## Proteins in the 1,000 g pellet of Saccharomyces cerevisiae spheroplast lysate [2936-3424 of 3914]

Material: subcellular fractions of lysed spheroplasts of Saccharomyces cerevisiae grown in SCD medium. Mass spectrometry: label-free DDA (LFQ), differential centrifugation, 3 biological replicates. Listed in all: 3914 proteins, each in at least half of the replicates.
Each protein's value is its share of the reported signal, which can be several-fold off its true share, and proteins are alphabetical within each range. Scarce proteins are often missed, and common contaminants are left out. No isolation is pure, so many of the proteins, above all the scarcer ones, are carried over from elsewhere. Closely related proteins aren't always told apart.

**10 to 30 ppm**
gene name	protein name	usual location
AAC3	ADP,ATP carrier protein 3	mitochondrion
ABD1	mRNA cap guanine-N(7) methyltransferase	nucleus
ABZ1	Aminodeoxychorismate synthase	cytoplasm
AGE1	ADP-ribosylation factor GTPase-activating protein effector protein 1	cytoplasm
AGP2	General amino acid permease AGP2	membrane
AHC2	ADA histone acetyltransferase complex component 2	cytoplasm and nucleus
AI2	Putative COX1/OXI3 intron 2 protein	mitochondrion
AIM32	Altered inheritance of mitochondria protein 32	
ALK1	Serine/threonine-protein kinase Haspin homolog ALK1	
AMF1	Low affinity ammonium transporter	cell membrane
AMN1	Antagonist of mitotic exit network protein 1	cytoplasm and nucleus
APJ1	J domain-containing protein APJ1	cytoplasm and nucleus
APL1	AP-2 complex subunit beta	cell membrane and membrane
APL6	AP-3 complex subunit beta	Golgi and cytoplasmic vesicle
APM4	AP-2 complex subunit mu	membrane and clathrin-coated pit
AQR1	Probable transporter AQR1	membrane
ARP6	Actin-like protein ARP6	cytoplasm and nucleus
ASG1	Activator of stress genes 1	nucleus
ASI1	ERAD-associated E3 ubiquitin-protein ligase ASI1	nucleus
ASK1	DASH complex subunit ASK1	nucleus and cytoplasm
ATF1	Alcohol O-acetyltransferase 1	lipid droplet and endoplasmic reticulum
ATG11	Autophagy-related protein 11	preautophagosomal structure membrane and vacuole
ATG15	Putative lipase ATG15	endosome and multivesicular body membrane
ATG17	Autophagy-related protein 17	cytoplasm and preautophagosomal structure membrane
ATG38	PtdIns3K complex I subunit atg38	cytoplasm and preautophagosomal structure membrane
AVL9	Late secretory pathway protein AVL9	cytoplasm
BAR1	Barrierpepsin	secreted
BDF2	Bromodomain-containing factor 2	cytoplasm and nucleus
BEM1	Bud emergence protein 1	cytoplasm and cytoskeleton
BET2	Geranylgeranyl transferase type-2 subunit beta	
BIT61	Target of rapamycin complex 2 subunit BIT61	cell membrane and vacuole
BMT6	25S rRNA (uridine(2843)-N(3))-methyltransferase	cytoplasm and nucleus
BNA6	Nicotinate-nucleotide pyrophosphorylase [carboxylating]	cytoplasm and nucleus
BNI1	Protein BNI1	cell membrane and cell projection
BNI4	Protein BNI4	
BRE2	COMPASS component BRE2	nucleus and chromosome
BRN1	Condensin complex subunit 2	nucleus and cytoplasm
BTN2	Protein BTN2	cytoplasm and late endosome
BUD13	Pre-mRNA-splicing factor CWC26	cytoplasm and nucleus
BUD14	Bud site selection protein 14	
BUD27	Bud site selection protein 27	cytoplasm
BUD6	Bud site selection protein 6	
BUG1	Binder of USO1 and GRH1 protein 1	cytoplasm and Golgi
BUL1	Ubiquitin ligase-binding protein BUL1	cytoplasm
BUL2	Ubiquitin ligase-binding protein BUL2	cytoplasm
BYE1	Transcription factor BYE1	nucleus
CAB2	Phosphopantothenate--cysteine ligase CAB2	cytoplasm and nucleus
CAB4	Phosphopantetheine adenylyltransferase	cytoplasm and nucleus
CAC2	Chromatin assembly factor 1 subunit B	nucleus
CAF16	CCR4-associated factor 16	cytoplasm and nucleus
CAF40	Protein CAF40	cytoplasm and nucleus
CBT1	Cytochrome b termination protein 1	mitochondrion
CCL1	Cyclin CCL1	
CDC123	Translation initiation factor eIF2 assembly protein	cytoplasm
CDC27	Anaphase-promoting complex subunit CDC27	cytoplasm and nucleus
CDC4	Cell division control protein 4	nucleus
CDC50	Phospholipid-transporting ATPase accessory subunit CDC50	Golgi and late endosome membrane
CEP3	Centromere DNA-binding protein complex CBF3 subunit B	nucleus and chromosome
CIN1	Chromosome instability protein 1	
CMP2	Serine/threonine-protein phosphatase 2B catalytic subunit A2	
CMR1	DNA damage-binding protein CMR1	cytoplasm and nucleus
CNM67	Chaotic nuclear migration protein 67	cytoplasm and cytoskeleton
COG1	Conserved oligomeric Golgi complex subunit 1	Golgi
COG7	Conserved oligomeric Golgi complex subunit 7	Golgi
COS8	Protein COS8	membrane
COX19	Cytochrome c oxidase assembly protein COX19	cytoplasm and mitochondrion
COX23	Cytochrome c oxidase-assembly factor COX23, mitochondrial	cytoplasm and mitochondrion
CRD1	Cardiolipin synthase (CMP-forming)	mitochondrion
CRZ1	Transcriptional regulator CRZ1	nucleus and cytoplasm
CSE2	Mediator of RNA polymerase II transcription subunit 9	nucleus
CSI2	Chitin synthase 3 complex protein CSI2	
CSN12	Cop9 signalosome complex subunit 12	cytoplasm and nucleus
CTF4	DNA polymerase alpha-binding protein	nucleus
CTI6	Histone deacetylase complex subunit CTI6	nucleus
CTK3	CTD kinase subunit gamma	nucleus and nucleolus
CTR86	Ataxin-10 homolog	cytoplasm
CTS2	Sporulation-specific chitinase 2	secreted
CUE2	Endonuclease CUE2	
CWC15	Pre-mRNA-splicing factor CWC15	nucleus
CWC2	Pre-mRNA-splicing factor CWC2	nucleus
DAD1	DASH complex subunit DAD1	nucleus and cytoplasm
DAD3	DASH complex subunit DAD3	nucleus and cytoplasm
DCD1	Deoxycytidylate deaminase	
DCR2	Phosphatase DCR2	cytoplasm
DCS1	m7GpppX diphosphatase	cytoplasm and perinuclear region
DEP1	Transcriptional regulatory protein DEP1	cytoplasm and nucleus
DER1	Degradation in the endoplasmic reticulum protein 1	endoplasmic reticulum
DLS1	Protein DLS1	nucleus
DMA2	E3 ubiquitin-protein ligase DMA2	cytoplasm
DOA1	Protein DOA1	nucleus and cytoplasm
DOG2/DOG1	2-deoxyglucose-6-phosphate phosphatase 2	
DPB2	DNA polymerase epsilon subunit B	cytoplasm and nucleus
DRN1	CWF19-like protein DRN1	nucleus and cytoplasm
DSS4	Protein DSS4	
DUG2	Probable di- and tripeptidase DUG2	cytoplasm and nucleus
DUN1	DNA damage response protein kinase DUN1	nucleus
DUO1	DASH complex subunit DUO1	nucleus and cytoplasm
EAF5	Chromatin modification-related protein EAF5	nucleus
EAF7	Chromatin modification-related protein EAF7	nucleus
ECM2	Pre-mRNA-splicing factor SLT11	nucleus
ECM21	Protein ECM21	cytoplasm
ECM3	Protein ECM3	endoplasmic reticulum
EFM4	Protein-lysine N-methyltransferase EFM4	cytoplasm
ESBP6	Uncharacterized transporter ESBP6	endoplasmic reticulum
ESC2	Protein ESC2	cytoplasm and nucleus
EXO70	Exocyst complex component EXO70	cytoplasmic vesicle and secretory vesicle
FAL1	ATP-dependent RNA helicase FAL1	nucleus and nucleolus
FAP7	Adenylate kinase isoenzyme 6 homolog FAP7	cytoplasm and nucleus
FCY21	Purine-cytosine permease FCY21	membrane
FEN2	Pantothenate transporter FEN2	cell membrane
FKH1	Fork head protein homolog 1	nucleus and cytoplasm
FLX1	Mitochondrial FAD carrier protein FLX1	mitochondrion
FOX2	Peroxisomal hydratase-dehydrogenase-epimerase	peroxisome
FRE4	Ferric reductase transmembrane component 4	cell membrane
FRK1	Fatty acyl-CoA synthetase and RNA processing-associated kinase 1	cytoplasm
FRQ1	Calcium-binding protein NCS-1	bud membrane
FRT1	Protein HPH1	endoplasmic reticulum
FSH2	Family of serine hydrolases 2	cytoplasm
FSH3	Family of serine hydrolases 3	
FYV10	GID complex subunit 9	cytoplasm and nucleus
FYV7	rRNA-processing protein FYV7	nucleus and nucleolus
GAL83	SNF1 protein kinase subunit beta-3	cytoplasm and nucleus
GIC2	GTPase-interacting component 2	bud neck and bud tip
GIS1	Transcriptional activator/repressor GIS1	nucleus
GLN3	Nitrogen regulatory protein GLN3	nucleus
GNA1	Glucosamine 6-phosphate N-acetyltransferase	
GPB2	Guanine nucleotide-binding protein subunit beta 2	cytoplasm and mitochondrion
GPN3	GPN-loop GTPase 3	
GPR1	G protein-coupled receptor GPR1	cell membrane
GRR1	SCF E3 ubiquitin ligase complex F-box protein GRR1	membrane
GSC2	1,3-beta-glucan synthase component GSC2	membrane
GSH2	Glutathione synthetase GSH2	
GYP5	GTPase-activating protein GYP5	cytoplasm and bud
HAA1	Transcriptional activator HAA1	nucleus
HAP2	Transcriptional activator HAP2	nucleus
HAT1	Histone acetyltransferase type B catalytic subunit	cytoplasm and nucleus
HAT2	Histone acetyltransferase type B subunit 2	cytoplasm and nucleus
HBN1	Putative nitroreductase HBN1	cytoplasm and nucleus
HEM12	Uroporphyrinogen decarboxylase	nucleus and cytoplasm
HEM3	Porphobilinogen deaminase	
HIF1	HAT1-interacting factor 1	nucleus
HIR1	Protein HIR1	nucleus and chromosome
HIR2	Protein HIR2	nucleus and chromosome
HMI1	ATP-dependent DNA helicase HMI1, mitochondrial	mitochondrion
HMS2	Probable transcription factor HMS2	cytoplasm and nucleus
HMX1	Heme-binding protein HMX1	endoplasmic reticulum
HOS2	Probable histone deacetylase HOS2	nucleus
HOS4	Protein HOS4	
HPM1	Histidine protein methyltransferase 1	cytoplasm and nucleus
HRQ1	ATP-dependent helicase HRQ1	nucleus
HSH49	Protein HSH49	nucleus
HSM3	DNA mismatch repair protein HSM3	cytoplasm
HSP12	12 kDa heat shock protein	
HSP26	Heat shock protein 26	
HSV2	SVP1-like protein 2	endosome membrane and prevacuolar compartment membrane
ICT1	1-acylglycerol-3-phosphate O-acyltransferase ICT1	
IES6	Chromatin-remodeling complex subunit IES6	nucleus
IKS1	Probable serine/threonine-protein kinase IKS1	
IMP1	Mitochondrial inner membrane protease subunit 1	mitochondrion
INA22	Inner membrane assembly complex subunit 22	mitochondrion
IQG1	Ras GTPase-activating-like protein IQG1	bud neck
IRC19	Increased recombination centers protein 19	
IRC21	Increased recombination centers protein 21	
IRC24	Benzil reductase ((S)-benzoin forming) IRC24	
IZH2	ADIPOR-like receptor IZH2	membrane
JLP2	Protein JLP2	cytoplasm
JNM1	Nuclear migration protein JNM1	cytoplasm and cytoskeleton
KAP122	Importin beta-like protein KAP122	nucleus
KAR3	Kinesin-like protein KAR3	cytoplasm and cytoskeleton
KEL2	Kelch repeat-containing protein 2	
KEX2	Kexin	Golgi
KHA1	K(+)/H(+) antiporter 1	membrane
KIC1	Serine/threonine-protein kinase KIC1	
KIP1	Kinesin-like protein KIP1	cytoplasm and cytoskeleton
KIP3	Kinesin-like protein KIP3	cytoplasm and cytoskeleton
KSP1	Serine/threonine-protein kinase KSP1	nucleus
KTD1	Protein-toxin resistance protein KTD1	vacuole and Golgi
LAG2	Cullin-associated NEDD8-dissociated protein 1 homolog	
LCL3	Probable endonuclease LCL3	mitochondrion and membrane
LEU5	Mitochondrial carrier protein LEU5	mitochondrion
LGE1	Transcriptional regulatory protein LGE1	nucleus
LMO1	ELMO family protein LMO1	cytoplasm and mitochondrion
LOS1	Exportin-T	nucleus and cytoplasm
LRS4	Monopolin complex subunit LRS4	nucleus and nucleolus
LSB6	Phosphatidylinositol 4-kinase LSB6	cell membrane and vacuole
LSM8	LSM2-LSM8 complex subunit LSM8	nucleus and cytoplasm
LST4	Protein LST4	
MAD1	Spindle assembly checkpoint component MAD1	nucleus
MAF1	Repressor of RNA polymerase III transcription MAF1	cytoplasm and nucleus
MAG2	E3 ubiquitin-protein ligase MAG2	cytoplasm
MBP1	Transcription factor MBP1	nucleus
MCD1	Sister chromatid cohesion protein 1	nucleus and chromosome
MCH4	Probable transporter MCH4	membrane
MCM1	Pheromone receptor transcription factor	nucleus
MCM16	Inner kinetochore subunit MCM16	nucleus and chromosome
MDE1	Methylthioribulose-1-phosphate dehydratase	cytoplasm
MDM12	Mitochondrial distribution and morphology protein 12	mitochondrion and endoplasmic reticulum
MDM32	Mitochondrial distribution and morphology protein 32	mitochondrion
MDM34	Mitochondrial distribution and morphology protein 34	mitochondrion
MDM36	Mitochondrial distribution and morphology protein 36	
MED11	Mediator of RNA polymerase II transcription subunit 11	nucleus
MED2	Mediator of RNA polymerase II transcription subunit 2	nucleus
MED6	Mediator of RNA polymerase II transcription subunit 6	nucleus
MED7	Mediator of RNA polymerase II transcription subunit 7	nucleus
MET30	F-box protein MET30	cytoplasm and nucleus
MET31	Transcriptional regulator MET31	cytoplasm and nucleus
MIG1	Regulatory protein MIG1	nucleus
MLH1	DNA mismatch repair protein MLH1	nucleus
MMS1	E3 ubiquitin-protein ligase linker protein MMS1	nucleus
MNE1	Protein MNE1	
MPA43	Protein MPA43	
MPE1	Protein MPE1	nucleus
MPO1	2-hydroxy-palmitic acid dioxygenase MPO1	endoplasmic reticulum
MRS6	Rab proteins geranylgeranyltransferase component A	
MRX10	MIOREX complex component 10	mitochondrion
MSC1	Meiotic sister chromatid recombination protein 1	
MSN1	Protein MSN1	nucleus
MSN2	Zinc finger protein MSN2	cytoplasm and nucleus
MTC4	Maintenance of telomere capping protein 4	membrane and cytoplasm
MTC5	Maintenance of telomere capping protein 5	vacuole
MTD1	Methylenetetrahydrofolate dehydrogenase [NAD(+)]	cytoplasm and nucleus
MTM1	Mitochondrial carrier protein MTM1	mitochondrion
MTQ1	Mitochondrial MRF1 N(5)-glutamine methyltransferase MTQ1	mitochondrion
MUD1	U1 small nuclear ribonucleoprotein A	nucleus
MUM2	Protein MUM2	cytoplasm and nucleus
MXR2	Peptide methionine sulfoxide reductase 2	
NDC80	Kinetochore protein NDC80	nucleus and chromosome
NDD1	Nuclear division defective protein 1	cytoplasm and nucleus
NIS1	Protein NIS1	bud neck and cytoplasm
NIT2	Deaminated glutathione amidase	cytoplasm and mitochondrion
NMA2	Nicotinamide/nicotinic acid mononucleotide adenylyltransferase 2	nucleus
NNR1	NAD(P)H-hydrate epimerase	cytoplasm and mitochondrion
NNT1	Protein N-terminal and lysine N-methyltransferase EFM7	cytoplasm
NRT1	Nicotinamide riboside transporter 1	cell membrane
NSE3	Non-structural maintenance of chromosome element 3	nucleus and cytoplasm
NTH1	Cytosolic neutral trehalase	cytoplasm
NTH2	Probable trehalase	
NTO1	NuA3 HAT complex component NTO1	cytoplasm and nucleus
NUP42	Nucleoporin NUP42	nucleus and nuclear pore complex
OCA1	Putative tyrosine-protein phosphatase OCA1	cytoplasm
OCA5	Oxidant-induced cell-cycle arrest protein 5	cytoplasm
ORC1	Origin recognition complex subunit 1	nucleus
PAC1	Nuclear distribution protein PAC1	cytoplasm and cytoskeleton
PDR1	Transcription factor PDR1	nucleus
PDR17	Phosphatidylinositol transfer protein PDR17	cytoplasm and microsome
PEX12	Peroxisome assembly protein 12	peroxisome
PEX17	Peroxisomal membrane protein PEX17	peroxisome
PEX22	Peroxisome assembly protein 22	peroxisome
PEX4	Ubiquitin-conjugating enzyme E2-21 kDa	peroxisome
PEX5	Peroxisomal targeting signal receptor	cytoplasm and cytosol
PEX8	Peroxisomal biogenesis factor 8	peroxisome
PFS2	Polyadenylation factor subunit 2	nucleus
PGD1	Mediator of RNA polymerase II transcription subunit 3	nucleus
PGS1	CDP-diacylglycerol--glycerol-3-phosphate 3-phosphatidyltransferase	mitochondrion
PHA2	Probable prephenate dehydratase	cytoplasm
PHO85	Cyclin-dependent protein kinase PHO85	cytoplasm and nucleus
PIF1	ATP-dependent DNA helicase PIF1	nucleus and nucleolus
PIN2	[PSI+] induction protein 2	membrane
PIN3	[PSI+] inducibility protein 3	cytoplasm and nucleus
PIN4	RNA-binding protein PIN4	cytoplasm
PKH3	Serine/threonine-protein kinase PKH3	
PLB1	Lysophospholipase 1	cell membrane
PLP2	Phosducin-like protein 2	cytoplasm
PNG1	Peptide-N(4)-(N-acetyl-beta-glucosaminyl)asparagine amidase	cytoplasm and nucleus
PNS1	Protein PNS1	cell membrane
POL2	DNA polymerase epsilon catalytic subunit A	nucleus
POL3	DNA polymerase delta catalytic subunit	nucleus
POP5	Ribonuclease P/MRP protein subunit POP5	cytoplasm and nucleus
POP7	Ribonucleases P/MRP protein subunit POP7	nucleus
POP8	Ribonucleases P/MRP protein subunit POP8	nucleus
PPG1	Serine/threonine-protein phosphatase PP2A-like PPG1	
PPZ2	Serine/threonine-protein phosphatase PP-Z2	
PRM15	Phosphoribomutase	cytoplasm and nucleus
PRM5	Pheromone-regulated membrane protein 5	membrane
PRP11	Pre-mRNA-splicing factor PRP11	nucleus
PRP2	Pre-mRNA-splicing factor ATP-dependent RNA helicase-like protein PRP2	nucleus
PRP21	Pre-mRNA-splicing factor PRP21	nucleus
PRP22	Pre-mRNA-splicing factor ATP-dependent RNA helicase PRP22	nucleus
PRP39	Pre-mRNA-processing factor 39	nucleus
PRP4	U4/U6 small nuclear ribonucleoprotein PRP4	nucleus
PRP42	U1 small nuclear ribonucleoprotein component PRP42	nucleus
PRP8	Pre-mRNA-splicing factor 8	nucleus
PRS2	Ribose-phosphate pyrophosphokinase 2	cytoplasm
PRY2	Protein PRY2	secreted
PTC6	[Pyruvate dehydrogenase [acetyl-transferring]]-phosphatase 2, mitochondrial	mitochondrion
PTP1	Tyrosine-protein phosphatase 1	cytoplasm
PUS9	tRNA pseudouridine(32) synthase, mitochondrial	mitochondrion
PXL1	Paxillin-like protein 1	
QDR3	Quinidine resistance protein 3	cell membrane
RAD26	DNA repair and recombination protein RAD26	nucleus
RAD51	DNA repair protein RAD51	nucleus and chromosome
RCK2	Serine/threonine-protein kinase RCK2	cytoplasm
RCN2	Regulator of calcineurin 2	cytoplasm
RCR1	Protein RCR1	endoplasmic reticulum
RDS3	Pre-mRNA-splicing factor RDS3	nucleus
REG1	Resistance to glucose repression protein 1	nucleus
REX3	RNA exonuclease 3	cytoplasm and nucleus
RGA1	Rho-type GTPase-activating protein 1	
RIA1	Ribosome assembly protein 1	cytoplasm
RIB1	GTP cyclohydrolase-2	
RIB5	Riboflavin synthase	
RKM2	Ribosomal lysine N-methyltransferase 2	
RME1	Zinc finger protein RME1	nucleus
RNH1	Ribonuclease H	
RNH202	Ribonuclease H2 subunit B	nucleus
RNT1	Ribonuclease 3	
RNY1	Ribonuclease T2-like	vacuole and cytoplasm
ROY1	Non-SCF-type F-box protein ROY1	cytoplasm and nucleus
RQC1	Ribosome quality control complex subunit 1	cytoplasm
RRG1	Required for respiratory growth protein 1, mitochondrial	mitochondrion
RRN10	RNA polymerase I-specific transcription initiation factor RRN10	nucleus and nucleolus
RRN5	RNA polymerase I-specific transcription initiation factor RRN5	nucleus and nucleolus
RRN9	RNA polymerase I-specific transcription initiation factor RRN9	nucleus and nucleolus
RTG1	Retrograde regulation protein 1	nucleus
RTG3	Retrograde regulation protein 3	nucleus
RTP1	RNA polymerase II assembly factor RTP1	cytoplasm
RUB1	NEDD8-like protein RUB1	
RUD3	GRIP domain-containing protein RUD3	Golgi
RUP1	UBA domain-containing protein RUP1	cytoplasm and nucleus
RXT3	Transcriptional regulatory protein RXT3	nucleus
SAC3	Nuclear mRNA export protein SAC3	nucleus
SAN1	Protein SAN1	
SAP1	Protein SAP1	
SAT4	Serine/threonine-protein kinase HAL4/SAT4	
SCH9	Serine/threonine-protein kinase SCH9	
SDC1	COMPASS component SDC1	nucleus
SEA4	SEH-associated protein 4	cytoplasm and vacuole
SET2	Histone-lysine N-methyltransferase, H3 lysine-36 specific	nucleus and chromosome
SFL1	Flocculation suppression protein	nucleus
SFT1	Protein transport protein SFT1	Golgi
SGF11	SAGA complex subunit SGF11	nucleus
SHE9	Sensitive to high expression protein 9, mitochondrial	mitochondrion
SIP3	Membrane-anchored lipid-binding protein SIP3	endoplasmic reticulum
SIR4	Regulatory protein SIR4	nucleus
SIT1	Siderophore iron transporter 1	endosome membrane
SKN1	Beta-glucan synthesis-associated protein SKN1	membrane
SKY1	Serine/threonine-protein kinase SKY1	
SLT2	Mitogen-activated protein kinase SLT2/MPK1	
SMP3	GPI mannosyltransferase 4	endoplasmic reticulum
SMX2	Small nuclear ribonucleoprotein G	nucleus and cytoplasm
SNP1	U1 small nuclear ribonucleoprotein 70 kDa homolog	nucleus
SNT1	Probable DNA-binding protein SNT1	nucleus
SNU66	66 kDa U4/U6.U5 small nuclear ribonucleoprotein component	nucleus
SNX4	Sorting nexin-4	cytoplasm and cytosol
SOG2	Leucine-rich repeat-containing protein SOG2	cytoplasm
SOL2	6-phosphogluconolactonase-like protein 2	cytoplasm
SPC19	DASH complex subunit SPC19	nucleus and cytoplasm
SPC29	Spindle pole component 29	nucleus and cytoplasm
SPC34	DASH complex subunit SPC34	nucleus and cytoplasm
SPC97	Spindle pole body component SPC97	nucleus and cytoplasm
SPE4	Spermine synthase SPE4	
SPO7	Sporulation-specific protein SPO7	endoplasmic reticulum and nucleus
SPT20	SAGA complex subunit SPT20	nucleus
SPT3	SAGA complex subunit SPT3	nucleus and cytoplasm
SRF1	Regulator of phospholipase D SRF1	membrane
SSK2	MAP kinase kinase kinase SSK2	
SSL1	General transcription and DNA repair factor IIH subunit SSL1	nucleus
SSL2	General transcription and DNA repair factor IIH helicase/translocase subunit XPB/SSL2	nucleus
STB1	Protein STB1	cytoplasm and nucleus
STB6	Protein STB6	
STE13	Dipeptidyl aminopeptidase A	vacuole
STE5	Protein STE5	cytoplasm
STE50	Protein STE50	
STP3	Zinc finger protein STP3	nucleus
STU1	Protein STU1	nucleus and cytoplasm
SUN4	Probable secreted beta-glucosidase SUN4	secreted and cell wall
SVP26	Protein SVP26	Golgi
SWC3	SWR1-complex protein 3	nucleus
SWP82	SWI/SNF global transcription activator complex subunit SWP82	nucleus
SWR1	Helicase SWR1	nucleus
SYN8	Syntaxin-8	endosome membrane
TAF13	Transcription initiation factor TFIID subunit 13	nucleus
TAH18	NADPH-dependent diflavin oxidoreductase 1	cytoplasm and mitochondrion
TAP42	Type 2A phosphatase-associated protein 42	
TAT2	Tryptophan permease	membrane
TDA5	Uncharacterized oxidoreductase TDA5	mitochondrion
TFB2	General transcription and DNA repair factor IIH subunit TFB2	nucleus
TFB3	RNA polymerase II transcription factor B subunit 3	nucleus
TFB4	General transcription and DNA repair factor IIH subunit TFB4	nucleus
TFC1	Transcription factor tau 95 kDa subunit	nucleus
TFC4	Transcription factor tau 131 kDa subunit	nucleus
TFC6	Transcription factor tau 91 kDa subunit	nucleus
TFC8	Transcription factor tau 60 kDa subunit	nucleus
THI80	Thiamine pyrophosphokinase	
TMN3	Transmembrane 9 superfamily member 3	Golgi
TOF1	Topoisomerase 1-associated factor 1	nucleus
TPN1	Vitamin B6 transporter TPN1	membrane
TPO5	Polyamine transporter TPO5	Golgi
TRE1	Uncharacterized protein TRE1	cell membrane
TRM11	tRNA (guanine(10)-N(2))-methyltransferase	cytoplasm
TRS120	Trafficking protein particle complex II-specific subunit 120	Golgi
TRS33	Trafficking protein particle complex subunit 33	Golgi and endoplasmic reticulum
TSR3	18S rRNA aminocarboxypropyltransferase	cytoplasm and nucleus
TSR4	20S rRNA accumulation protein 4	cytoplasm
TUB4	Tubulin gamma chain	cytoplasm and cytoskeleton
TY2B-OR1	Transposon Ty2-OR1 Gag-Pol polyprotein	cytoplasm and nucleus
UBP16	Ubiquitin carboxyl-terminal hydrolase 16	
UBP7	Ubiquitin carboxyl-terminal hydrolase 7	cytoplasm
UBP8	Ubiquitin carboxyl-terminal hydrolase 8	nucleus
UGA1	4-aminobutyrate aminotransferase	cytoplasm
UME6	Transcriptional regulatory protein UME6	nucleus
UNG1	Uracil-DNA glycosylase	mitochondrion and nucleus
UPC2	Sterol uptake control protein 2	nucleus
UPF3	Nonsense-mediated mRNA decay protein 3	nucleus
UPS1	Protein UPS1, mitochondrial	mitochondrion
USB1	U6 snRNA phosphodiesterase 1	nucleus and mitochondrion
VHC1	Vacuolar cation-chloride cotransporter 1	vacuole
VHS2	Protein VHS2	cytoplasm
VHS3	Phosphopantothenoylcysteine decarboxylase subunit VHS3	
VIP1	Inositol hexakisphosphate and diphosphoinositol-pentakisphosphate kinase	cytoplasm and cytoskeleton
VIR1	Protein virilizer	cytoplasm and nucleus
VPS20	Vacuolar protein sorting-associated protein 20	endosome membrane and vacuole
VPS34	Phosphatidylinositol 3-kinase VPS34	Golgi and endosome membrane
VPS62	Vacuolar protein sorting-associated protein 62	membrane
VPS68	Vacuolar protein sorting-associated protein 68	vacuole and mitochondrion
VPS71	Vacuolar protein sorting-associated protein 71	nucleus
VPS72	Vacuolar protein sorting-associated protein 72	nucleus
WAR1	Weak acid resistance protein 1	nucleus
WTM2	Transcriptional modulator WTM2	
XPT1	Xanthine phosphoribosyltransferase 1	cytoplasm
YAF9	Protein AF-9 homolog	cytoplasm and nucleus
YAP1801	Clathrin coat assembly protein AP180A	bud and bud neck
YBL055C	Deoxyribonuclease Tat-D	cytoplasm
YBL081W	Uncharacterized protein YBL081W	
YBL086C	Uncharacterized protein YBL086C	
YBR197C	Uncharacterized protein YBR197C	
YBR220C	Uncharacterized membrane protein YBR220C	membrane
YBR230W-A	Uncharacterized protein YBR230W-A	
YBR238C	RNA-binding protein RMD9-like, mitochondrial	mitochondrion
YBR242W	5'-deoxynucleotidase YBR242W	
YCG1	Condensin complex subunit 3	nucleus and cytoplasm
YCH1	CDC25-like phosphatase YCH1	cytoplasm and nucleus
YDL177C	IMPACT family member YDL177C	
YDL183C	Uncharacterized protein YDL183C	
YDR090C	Uncharacterized membrane protein YDR090C	cell membrane
YDR131C	F-box protein YDR131C	vacuole
YDR262W	FAS1 domain-containing protein YDR262W	vacuole
YDR415C	Probable aminopeptidase YDR415C	
YER134C	Putative magnesium-dependent phosphatase YER134C	cytoplasm and nucleus
YGL108C	Uncharacterized protein YGL108C	cytoplasm and cytosol
YGL117W	Uncharacterized protein YGL117W	
YGL185C	Putative 2-hydroxyacid dehydrogenase YGL185C	
YGR117C	Uncharacterized protein YGR117C	
YGR237C	Uncharacterized protein YGR237C	
YHL008C	Uncharacterized transporter YHL008C	membrane
YHR078W	Uncharacterized protein YHR078W	membrane
YHR112C	Uncharacterized trans-sulfuration enzyme YHR112C	
YHR138C	Uncharacterized protein YHR138C	
YIL161W	Uncharacterized protein YIL161W	
YIR035C	Uncharacterized oxidoreductase YIR035C	
YJL049W	Uncharacterized protein YJL049W	
YJR096W	Uncharacterized oxidoreductase YJR096W	
YKL018C-A	Uncharacterized protein YKL018C-A	cytoplasm
YKL023W	Uncharacterized protein YKL023W	cytoplasm
YLL032C	KH domain-containing protein YLL032C	cytoplasm
YLR001C	FAS1 domain-containing protein YLR001C	vacuole
YLR036C	Uncharacterized protein YLR036C	membrane
YLR108C	BTB/POZ domain-containing protein YLR108C	nucleus
YLR126C	Putative glutamine amidotransferase YLR126C	cytoplasm
YLR278C	Uncharacterized transcriptional regulatory protein YLR278C	nucleus
YLR287C	Uncharacterized protein YLR287C	cytoplasm
YLR326W	Uncharacterized membrane protein YLR326W	membrane
YLR407W	Uncharacterized protein YLR407W	cytoplasm and cell cortex
YML018C	Uncharacterized vacuolar membrane protein YML018C	vacuole
YML096W	Asparagine synthetase domain-containing protein YML096W	cytoplasm
YML108W	Uncharacterized protein YML108W	
YML119W	Uncharacterized protein YML119W	
YMR087W	Probable ADP-ribose 1''-phosphate phosphatase YML087W	
YMR102C	WD repeat-containing protein YMR102C	
YMR155W	Uncharacterized membrane protein YMR155W	membrane
YMR160W	Uncharacterized protein YMR160W	
YMR178W	Uncharacterized protein YMR178W	
YMR265C	Uncharacterized protein YMR265C	
YND1	Golgi apyrase	Golgi and membrane
YNL011C	Uncharacterized protein YNL011C	
YNL035C	Uncharacterized WD repeat-containing protein YNL035C	
YNL165W	Uncharacterized protein YNL165W	
YNL208W	Uncharacterized protein YNL208W	mitochondrion
YNR065C	Uncharacterized membrane glycoprotein YNR065C	membrane
YOL107W	Transmembrane protein 115 homolog	Golgi
YOR283W	Broad-specificity phosphatase YOR283W	cytoplasm and nucleus
YOR385W	Uncharacterized protein YOR385W	cytoplasm
YPQ2	Vacuolar arginine/histidine antiporter YPQ2	vacuole
YPR003C	Putative sulfate transporter YPR003C	endoplasmic reticulum
YPR022C	Zinc finger protein YPR022C	cytoplasm and nucleus
YPR172W	Pyridoxamine 5'-phosphate oxidase homolog	cytoplasm and nucleus
YPT11	GTP-binding protein YPT11	endoplasmic reticulum and bud tip
YPT35	Endosomal/vacuolar adapter protein YPT35	endosome membrane and vacuole
YRF1-8/YRF1-5/YRF1-1	Y' element ATP-dependent helicase protein 1 copy 8	